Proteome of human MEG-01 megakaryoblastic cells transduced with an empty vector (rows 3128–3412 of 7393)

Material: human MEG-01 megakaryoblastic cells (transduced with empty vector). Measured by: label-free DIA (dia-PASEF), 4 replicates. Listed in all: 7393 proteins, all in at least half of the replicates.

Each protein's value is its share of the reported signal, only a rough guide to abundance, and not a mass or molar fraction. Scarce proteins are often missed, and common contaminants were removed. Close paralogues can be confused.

Glutamine-dependent NAD(+) synthetase (NADSYN1): 43 ppm; FMR1-interacting protein NUFIP2 (NUFIP2): 43 ppm; 5'-AMP-activated protein kinase subunit gamma-1 (PRKAG1): 43 ppm; Pseudouridylate synthase RPUSD2 (RPUSD2): 43 ppm; Origin recognition complex subunit 5 (ORC5): 43 ppm; Lysophospholipase-like protein 1 (LYPLAL1): 43 ppm; Spindlin-1 (SPIN1): 43 ppm; Centrosomal protein of 170 kDa (CEP170): 43 ppm; WASH complex subunit 2A (WASHC2A/WASHC2C): 43 ppm; Mothers against decapentaplegic homolog 2 (SMAD2): 43 ppm; 28S rRNA (uridine-N(3))-methyltransferase (SPOUT1): 43 ppm; Oxaloacetate tautomerase FAHD1, mitochondrial (FAHD1): 43 ppm; Dynein axonemal assembly factor 10 (DNAAF10): 43 ppm.
Golgi-associated PDZ and coiled-coil motif-containing protein (GOPC): 43 ppm; Nicastrin (NCSTN): 43 ppm; Mannose-6-phosphate isomerase (MPI): 43 ppm; Transmembrane protein 209 (TMEM209): 43 ppm; Nucleolar and spindle-associated protein 1 (NUSAP1): 43 ppm; Lipoamide acyltransferase component of branched-chain alpha-keto acid dehydrogenase complex, mitochondrial (DBT): 43 ppm; Stromal cell-derived factor 2-like protein 1 (SDF2L1): 43 ppm; Small ribosomal subunit protein uS14m (MRPS14): 43 ppm; Torsin-1A-interacting protein 2 (TOR1AIP2): 43 ppm; RecQ-like DNA helicase BLM (BLM): 43 ppm; 1,4-alpha-glucan-branching enzyme (GBE1): 43 ppm; DNA-3-methyladenine glycosylase (MPG): 43 ppm; Rho GTPase-activating protein 21 (ARHGAP21): 43 ppm.
WD repeat-containing protein 55 (WDR55): 43 ppm; 2-iminobutanoate/2-iminopropanoate deaminase (RIDA): 43 ppm; Bromodomain adjacent to zinc finger domain protein 1A (BAZ1A): 43 ppm; Ribosomal protein S6 kinase beta-1 (RPS6KB1): 43 ppm; Dynactin subunit 4 (DCTN4): 43 ppm; Protein PAT1 homolog 1 (PATL1): 43 ppm; Eukaryotic translation initiation factor 4 gamma 3 (EIF4G3): 43 ppm; Dedicator of cytokinesis protein 7 (DOCK7): 42 ppm; Sperm-associated antigen 7 (SPAG7): 42 ppm; Negative elongation factor B (NELFB): 42 ppm; Vacuolar protein-sorting-associated protein 36 (VPS36): 42 ppm; Tryptophan--tRNA ligase, mitochondrial (WARS2): 42 ppm; Integrator complex subunit 14 (INTS14): 42 ppm.
Chromatin assembly factor 1 subunit A (CHAF1A): 42 ppm; Transmembrane emp24 domain-containing protein 1 (TMED1): 42 ppm; Vesicle transport protein SEC20 (BNIP1): 42 ppm; Hyaluronan mediated motility receptor (HMMR): 42 ppm; Transcription factor NF-E2 45 kDa subunit (NFE2): 42 ppm; N-acetyl-D-glucosamine kinase (NAGK): 42 ppm; 5'-3' exoribonuclease 1 (XRN1): 42 ppm; Mesoderm-specific transcript homolog protein (MEST): 42 ppm; Tuftelin-interacting protein 11 (TFIP11): 42 ppm; RNA-binding motif, single-stranded-interacting protein 1 (RBMS1): 42 ppm; Large ribosomal subunit protein bL20m (MRPL20): 42 ppm; Epsin-1 (EPN1): 42 ppm; Activating transcription factor 7-interacting protein 1 (ATF7IP): 42 ppm.
Protein arginine methyltransferase NDUFAF7, mitochondrial (NDUFAF7): 42 ppm; Myristoylated alanine-rich C-kinase substrate (MARCKS): 42 ppm; Receptor-type tyrosine-protein phosphatase alpha (PTPRA): 42 ppm; Protein polybromo-1 (PBRM1): 42 ppm; Armadillo repeat-containing protein 10 (ARMC10): 42 ppm; Syntaxin-binding protein 6 (STXBP6): 42 ppm; Uncharacterized protein C19orf47 (C19orf47): 42 ppm; Zinc finger protein 638 (ZNF638): 42 ppm; Mitochondrial potassium channel (CCDC51): 42 ppm; Ferroptosis suppressor protein 1 (AIFM2): 42 ppm; Zinc finger protein 787 (ZNF787): 42 ppm; La-related protein 4 (LARP4): 42 ppm; Sorting nexin-6 (SNX6): 42 ppm.
Protein IMPACT (IMPACT): 42 ppm; Prolyl 3-hydroxylase OGFOD1 (OGFOD1): 42 ppm; RAB11-binding protein RELCH (RELCH): 42 ppm; DIS3-like exonuclease 2 (DIS3L2): 42 ppm; RUS family member 1 (RUSF1): 42 ppm; Protein kinase C delta type (PRKCD): 42 ppm; Protein TMED8 (TMED8): 42 ppm; Hematopoietic prostaglandin D synthase (HPGDS): 42 ppm; Transcriptional regulator QRICH1 (QRICH1): 42 ppm; Protein unc-13 homolog B (UNC13B): 42 ppm; Guanidino acid hydrolase, mitochondrial (AGMAT): 42 ppm; 182 kDa tankyrase-1-binding protein (TNKS1BP1): 42 ppm; Synapse-associated protein 1 (SYAP1): 42 ppm.
High affinity copper uptake protein 1 (SLC31A1): 41 ppm; Phosphoacetylglucosamine mutase (PGM3): 41 ppm; F-box only protein 7 (FBXO7): 41 ppm; GPI-anchor transamidase component GPAA1 (GPAA1): 41 ppm; Integrator complex subunit 13 (INTS13): 41 ppm; Chromobox protein homolog 5 (CBX5): 41 ppm; NADH dehydrogenase [ubiquinone] 1 alpha subcomplex subunit 7 (NDUFA7): 41 ppm; NAD-capped RNA hydrolase NUDT12 (NUDT12): 41 ppm; DNA-directed RNA polymerase II subunit RPB4 (POLR2D): 41 ppm; NF-kappa-B inhibitor beta (NFKBIB): 41 ppm; Syntaxin-5 (STX5): 41 ppm; WD repeat domain phosphoinositide-interacting protein 2 (WIPI2): 41 ppm; Zinc finger protein 581 (ZNF581): 41 ppm.
PRA1 family protein 2 (PRAF2): 41 ppm; Caspase-7 (CASP7): 41 ppm; Plastin-3 (PLS3): 41 ppm; TELO2-interacting protein 1 homolog (TTI1): 41 ppm; Phosphatidylserine lipase ABHD16A (ABHD16A): 41 ppm; Gamma-tubulin complex component 3 (TUBGCP3): 41 ppm; Transmembrane emp24 domain-containing protein 7 (TMED7): 41 ppm; Protein THEM6 (THEM6): 41 ppm; Arf-GAP with SH3 domain, ANK repeat and PH domain-containing protein 1 (ASAP1): 41 ppm; Negative elongation factor E (NELFE): 41 ppm; Syntaxin-6 (STX6): 41 ppm; ATP-dependent RNA helicase DHX33 (DHX33): 41 ppm; Cyclin-Y (CCNY): 41 ppm.
Creatine kinase M-type (CKM/CKB): 41 ppm; Integrator complex subunit 10 (INTS10): 41 ppm; Recombining binding protein suppressor of hairless (RBPJ): 41 ppm; Histone chaperone ASF1B (ASF1B): 41 ppm; Ribonuclease P protein subunit p40 (RPP40): 41 ppm; Protein C10 (C12orf57): 41 ppm; Protein farnesyltransferase subunit beta (FNTB): 41 ppm; Echinoderm microtubule-associated protein-like 3 (EML3): 41 ppm; Acireductone dioxygenase (ADI1): 41 ppm; F-box only protein 22 (FBXO22): 41 ppm; Src substrate cortactin (CTTN): 41 ppm; Nuclear autoantigen Sp-100 (SP100): 41 ppm; Enoyl-[acyl-carrier-protein] reductase, mitochondrial (MECR): 41 ppm.
NAD-dependent protein deacylase sirtuin-5, mitochondrial (SIRT5): 41 ppm; Kinesin-like protein KIF14 (KIF14): 41 ppm; Gem-associated protein 2 (GEMIN2): 41 ppm; General transcription factor IIH subunit 4 (GTF2H4): 41 ppm; Ribonuclease T2 (RNASET2): 41 ppm; E3 ubiquitin-protein ligase TRIM33 (TRIM33): 41 ppm; Stonin-2 (STON2): 41 ppm; Ras-related protein Rab-4A (RAB4A): 41 ppm; Zinc finger CCHC domain-containing protein 8 (ZCCHC8): 40 ppm; Lipid droplet-associated hydrolase (LDAH): 40 ppm; E3 ubiquitin-protein ligase HECTD1 (HECTD1): 40 ppm; Non-histone chromosomal protein HMG-14 (HMGN1): 40 ppm; Guanine nucleotide-binding protein G(I)/G(S)/G(O) subunit gamma-5 (GNG5): 40 ppm.
2-oxoisovalerate dehydrogenase subunit beta, mitochondrial (BCKDHB): 40 ppm; Probable RNA-binding protein EIF1AD (EIF1AD): 40 ppm; Probable serine carboxypeptidase CPVL (CPVL): 40 ppm; Ribosomal protein S6 kinase beta-2 (RPS6KB2): 40 ppm; Ras-related protein Rab-13 (RAB13): 40 ppm; Alpha-ketoglutarate-dependent dioxygenase FTO (FTO): 40 ppm; Cytoskeleton-associated protein 2 (CKAP2): 40 ppm; [Pyruvate dehydrogenase (acetyl-transferring)] kinase isozyme 2, mitochondrial (PDK2): 40 ppm; Adapter molecule crk (CRK): 40 ppm; Retinol dehydrogenase 14 (RDH14): 40 ppm; tRNA (uracil-5-)-methyltransferase homolog A (TRMT2A): 40 ppm; E3 ubiquitin-protein ligase Hakai (CBLL1): 40 ppm; Mannose-1-phosphate guanylyltransferase catalytic subunit beta (GMPPB): 40 ppm.
Interferon regulatory factor 2-binding protein 1 (IRF2BP1): 40 ppm; Integrin beta-3 (ITGB3): 40 ppm; Toll-interacting protein (TOLLIP): 40 ppm; DNA-directed RNA polymerase III subunit RPC2 (POLR3B): 40 ppm; Multidrug resistance-associated protein 1 (ABCC1): 40 ppm; Vesicle-associated membrane protein 3 (VAMP3): 40 ppm; La-related protein 7 (LARP7): 40 ppm; Coiled-coil domain-containing protein 134 (CCDC134): 40 ppm; Vacuolar protein sorting-associated protein 33B (VPS33B): 40 ppm; Dolichyl-diphosphooligosaccharide--protein glycosyltransferase subunit MAGT1 (MAGT1): 40 ppm; Pre-mRNA-splicing factor ATP-dependent RNA helicase PRP16 (DHX38): 40 ppm; Rac GTPase-activating protein 1 (RACGAP1): 40 ppm; Large ribosomal subunit protein bL35m (MRPL35): 40 ppm.
Origin recognition complex subunit 2 (ORC2): 40 ppm; Pre-mRNA-processing factor 17 (CDC40): 40 ppm; Brefeldin A-inhibited guanine nucleotide-exchange protein 1 (ARFGEF1): 40 ppm; Prenylcysteine oxidase 1 (PCYOX1): 40 ppm; NAD-dependent protein deacetylase sirtuin-2 (SIRT2): 40 ppm; Casein kinase I isoform delta (CSNK1D/CSNK1E): 40 ppm; Ectonucleotide pyrophosphatase/phosphodiesterase family member 3 (ENPP3): 40 ppm; Heterogeneous nuclear ribonucleoprotein L-like (HNRNPLL): 40 ppm; Ribonuclease P protein subunit p25-like protein (RPP25L): 40 ppm; DNA/RNA-binding protein KIN17 (KIN): 40 ppm; PHD finger protein 3 (PHF3): 40 ppm; COUP transcription factor 1 (NR2F1/NR2F2): 40 ppm; Serglycin (SRGN): 40 ppm.
Nectin-2 (NECTIN2): 40 ppm; Early endosome antigen 1 (EEA1): 40 ppm; Nucleolar MIF4G domain-containing protein 1 (NOM1): 40 ppm; Autophagy-related protein 9A (ATG9A): 39 ppm; Mannosyl-oligosaccharide 1,2-alpha-mannosidase IA (MAN1A1): 39 ppm; DNA-directed RNA polymerase II subunit GRINL1A (POLR2M): 39 ppm; SPRY domain-containing protein 4 (SPRYD4): 39 ppm; Hydroxyacylglutathione hydrolase, mitochondrial (HAGH): 39 ppm; Mitotic-spindle organizing protein 1 (MZT1): 39 ppm; Transcription factor JunD (JUND): 39 ppm; Calponin-2 (CNN2): 39 ppm; Protein phosphatase 1B (PPM1B): 39 ppm; STAM-binding protein (STAMBP): 39 ppm.
Unconventional myosin-IXb (MYO9B): 39 ppm; Endoplasmic reticulum membrane protein complex subunit 7 (EMC7): 39 ppm; Inositol hexakisphosphate and diphosphoinositol-pentakisphosphate kinase 2 (PPIP5K2): 39 ppm; Patatin-like phospholipase domain-containing protein 6 (PNPLA6): 39 ppm; Exocyst complex component 4 (EXOC4): 39 ppm; Exopolyphosphatase PRUNE1 (PRUNE1): 39 ppm; Focadhesin (FOCAD): 39 ppm; Ubiquilin-2 (UBQLN2): 39 ppm; Nucleoporin NDC1 (NDC1): 39 ppm; Kinesin-like protein KIFC1 (KIFC1): 39 ppm; Caspase activity and apoptosis inhibitor 1 (CAAP1): 39 ppm; Autophagy protein 5 (ATG5): 39 ppm; Transforming acidic coiled-coil-containing protein 3 (TACC3): 39 ppm.
Protein transport protein Sec24B (SEC24B): 39 ppm; Mitochondrial intermediate peptidase (MIPEP): 39 ppm; Nonsense-mediated mRNA decay factor SMG8 (SMG8): 39 ppm; Protein phosphatase 1A (PPM1A): 39 ppm; Bis(5'-nucleosyl)-tetraphosphatase [asymmetrical] (NUDT2): 39 ppm; Thioredoxin-interacting protein (TXNIP): 39 ppm; Exocyst complex component 6 (EXOC6): 39 ppm; Rab-like protein 3 (RABL3): 39 ppm; Mediator of RNA polymerase II transcription subunit 21 (MED21): 39 ppm; Protein YIPF5 (YIPF5): 39 ppm; YLP motif-containing protein 1 (YLPM1): 39 ppm; Aspartyl/asparaginyl beta-hydroxylase (ASPH): 39 ppm; 5'-AMP-activated protein kinase subunit beta-1 (PRKAB1): 39 ppm.
Alpha-N-acetylgalactosaminidase (NAGA): 39 ppm; GPI-anchor transamidase (PIGK): 39 ppm; Malonate--CoA ligase ACSF3, mitochondrial (ACSF3): 39 ppm; COMM domain-containing protein 2 (COMMD2): 39 ppm; Conserved oligomeric Golgi complex subunit 7 (COG7): 39 ppm; Serum paraoxonase/arylesterase 2 (PON2): 39 ppm; Complement decay-accelerating factor (CD55): 39 ppm; Protein NDRG3 (NDRG3): 39 ppm; CDK-activating kinase assembly factor MAT1 (MNAT1): 39 ppm; Nucleoside diphosphate kinase homolog 7 (NME7): 38 ppm; Tetratricopeptide repeat protein 27 (TTC27): 38 ppm; Cyclin-dependent kinase 5 (CDK5): 38 ppm; Putative peptidyl-tRNA hydrolase PTRHD1 (PTRHD1): 38 ppm.
Cytosolic Fe-S cluster assembly factor NUBP1 (NUBP1): 38 ppm; Glycine dehydrogenase (decarboxylating), mitochondrial (GLDC): 38 ppm; VIP36-like protein (LMAN2L): 38 ppm; Putative heat shock protein HSP 90-beta 4 (HSP90AB4P): 38 ppm; Protein diaphanous homolog 2 (DIAPH2): 38 ppm; DnaJ homolog subfamily C member 13 (DNAJC13): 38 ppm; Protein disulfide-isomerase A5 (PDIA5): 38 ppm; Splicing factor C9orf78 (C9orf78): 38 ppm; Striatin-interacting protein 1 (STRIP1): 38 ppm; SHC SH2 domain-binding protein 1 (SHCBP1): 38 ppm; Activity-dependent neuroprotector homeobox protein (ADNP): 38 ppm; D-aminoacyl-tRNA deacylase 1 (DTD1): 38 ppm; 5'(3')-deoxyribonucleotidase, cytosolic type (NT5C): 38 ppm.
Nck-associated protein 1 (NCKAP1): 38 ppm; Phosphoglucomutase-1 (PGM1): 38 ppm; FAST kinase domain-containing protein 1, mitochondrial (FASTKD1): 38 ppm; Cytokine-like nuclear factor N-PAC (GLYR1): 38 ppm; SH3KBP1-binding protein 1 (SHKBP1): 38 ppm; Geranylgeranyl transferase type-2 subunit alpha (RABGGTA): 38 ppm; SH3 and multiple ankyrin repeat domains protein 3 (SHANK3): 38 ppm; Nondiscriminating glutamyl-tRNA synthetase EARS2, mitochondrial (EARS2): 38 ppm; Rab11 family-interacting protein 1 (RAB11FIP1): 38 ppm; Interleukin-1 beta (IL1B): 38 ppm; Ribosomal RNA-processing protein 8 (RRP8): 38 ppm; Vacuolar protein sorting-associated protein 16 homolog (VPS16): 38 ppm; cAMP-dependent protein kinase type II-beta regulatory subunit (PRKAR2B): 38 ppm.
Ras-related protein R-Ras (RRAS): 38 ppm; G/T mismatch-specific thymine DNA glycosylase (TDG): 38 ppm; DNA fragmentation factor subunit beta (DFFB): 38 ppm; CKLF-like MARVEL transmembrane domain-containing protein 5 (CMTM5): 38 ppm; DNA-directed RNA polymerase, mitochondrial (POLRMT): 38 ppm; Small integral membrane protein 20 (SMIM20): 38 ppm; DnaJ homolog subfamily C member 12 (DNAJC12): 38 ppm; Ubiquitin carboxyl-terminal hydrolase 24 (USP24): 38 ppm; Uncharacterized protein C15orf39 (C15orf39): 38 ppm; Rab5 GDP/GTP exchange factor (RABGEF1): 38 ppm; von Willebrand factor D and EGF domain-containing protein (VWDE): 38 ppm; Cytoplasmic tRNA 2-thiolation protein 1 (CTU1): 38 ppm; Regulator of G-protein signaling 10 (RGS10): 38 ppm.
MAU2 chromatid cohesion factor homolog (MAU2): 38 ppm; Protein FAM133B (FAM133B): 38 ppm; Kunitz-type protease inhibitor 2 (SPINT2): 38 ppm; Plasminogen activator inhibitor 2 (SERPINB2): 38 ppm; NF-kappa-B-repressing factor (NKRF): 37 ppm; Ribosomal oxygenase 2 (RIOX2): 37 ppm; Importin-8 (IPO8): 37 ppm; Vacuolar protein sorting-associated protein 52 homolog (VPS52): 37 ppm; Vacuolar protein sorting-associated protein 18 homolog (VPS18): 37 ppm; Centrosomal protein of 85 kDa-like (CEP85L): 37 ppm; Pygopus homolog 2 (PYGO2): 37 ppm; Protein SCO2 homolog, mitochondrial (SCO2): 37 ppm; Unconventional myosin-Ic (MYO1C): 37 ppm.
Transmembrane protein 41A (TMEM41A): 37 ppm; Nuclear receptor subfamily 2 group C member 2 (NR2C2): 37 ppm; DNA polymerase delta subunit 2 (POLD2): 37 ppm; Galactosylgalactosylxylosylprotein 3-beta-glucuronosyltransferase 3 (B3GAT3): 37 ppm; Zinc finger CCCH domain-containing protein 4 (ZC3H4): 37 ppm; Integrator complex subunit 6-like (INTS6L/INTS6): 37 ppm; 60S ribosomal export protein NMD3 (NMD3): 37 ppm; Vesicle transport protein GOT1B (GOLT1B): 37 ppm; Integrator complex subunit 2 (INTS2): 37 ppm; Nuclear factor NF-kappa-B p100 subunit (NFKB2): 37 ppm; Cyclic AMP-responsive element-binding protein 1 (CREB1): 37 ppm; Structural maintenance of chromosomes protein 6 (SMC6): 37 ppm.